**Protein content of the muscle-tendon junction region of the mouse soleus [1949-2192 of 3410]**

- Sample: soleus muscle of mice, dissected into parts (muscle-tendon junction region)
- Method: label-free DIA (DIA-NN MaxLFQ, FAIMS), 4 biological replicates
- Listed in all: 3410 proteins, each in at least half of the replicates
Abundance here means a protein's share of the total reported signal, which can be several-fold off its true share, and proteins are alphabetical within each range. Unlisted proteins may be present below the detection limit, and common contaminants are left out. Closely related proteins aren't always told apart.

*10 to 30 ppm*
Aarsd1; Abca8b; Abcd1; Abraxas2; Acbd3; Actl6a; Adprs; Aga; Agk; Ago2; Ahcyl1; Ahcyl2; Aldh1b1; Aldob; Alg5; Ano10; Ap3b1; Apip; Apoe; Arcn1.
Arfgap1; Arhgdib; Arpc2; Arpin; Asb2; Bag6; Bckdhb; Brcc3dc; C4b; Cad; Cbr3; Ccdc124; Ccdc9b; Cfb; Chad; Clasp1; Clasp2; Cnot3; Col16a1; Commd10.
Ctnnb1; Ctnnbl1; Ctsz; Cul1; Dctn4; Dcun1d2; Dcxr; Ddah1; Ddx17; Ddx21; Dennd4c; Dffa; Dip2b; Dpp3; Dpy30; Ece1; Echdc3; Efhd2; Efl1; Eftud2.
Emc1; Emc8; Emd; Enah; Endog; Epb41; Epm2aip1; Eps15l1; Etf1; Fam234a; Fgb; Fgf2; Filip1; Fmo2; Gabarapl1; Gadd45gip1; Gda; Git1; Git2; Golga2.
Golga3; Gorasp2; Gpc1; Gtf2f1; Hebp1; Hexa; Hip1; Hnrnpdl; Hrg; Hspa4l; Igbp1; Igf2r; Itga6; Ivns1abp; Kank2; Kiaa0753; Kpna4; Kras; Lactb; Limd1.
Lrp1; Luc7l3; Macf1; Map1a; Map7d1; Mecr; Mettl26; Mia2; Mief1; Mindy1; Mlec; Mmgt1; Mrc1; Mrpl13; Mrpl15; Mrpl17; Mrpl18; Mrpl47; Mrpl57; Mrps14.
Mrps2; Mrps28; Mrrf; Mtatp8; Mtch1; Mtch2; Mtnd5; Mtr; Myo1b; Naa25; Nck1; Neu2; Nfib; Niban1; Nop58; Nr3c1; Nrdc; Nudt5; Nup35; Nup93.
Opa3; Pakap; Parp1; Parp4; Pcyox1; Pdcd6; Pecam1; Pgm2; Phf5a; Phldb1; Pin4; Pitpna; Pnn; Podn; Ppic; Ppm1g; Ppme1; Ppox; Ppp1r12c; Ppp1r1a.
Ppp1r2; Ppp6c; Prkaa2; Prkcq; Prkg1; Prrc2c; Psmb2; Puf60; Rab11fip5; Rab24; Ranbp3; Rangap1; Rbfox2; Rbm17; Rcn2; Rilpl1; Rock2; Rps28; Rps6kb2; Rsl1d1.
Rufy1; Ruvbl1; Samhd1; Scfd1; Scn4a; Sdhc; Sec22b; Sephs2; Septin8; Serpind1; Sf3a2; Sf3b1; Sf3b3; Sfxn1; Sgta; Sh3gl1; Slc25a10; Slc27a4; Slc30a9; Slc3a2.
Smarca5; Smarcc1; Smarcc2; Snrnp40; Snw1; Snx27; Sorbs3; Spag7; Sra1; Ssr4; Stub1; Stx17; Stxbp3; Sub1; Suox; Tbcel; Thoc3; Thyn1; Tial1; Tigar.
Timm10; Timm29; Tmed4; Tmem30a; Tmem65; Tmx3; Tnks1bp1; Top1; Tpp1; Tppp; Uap1l1; Ubac1; Ubap2; Ubr3; Ubr4; Ubxn6; Usp4; Vps26a; Vps4b; Wasl.
Wdr26; Xpo4; Zc3h15; Zfr.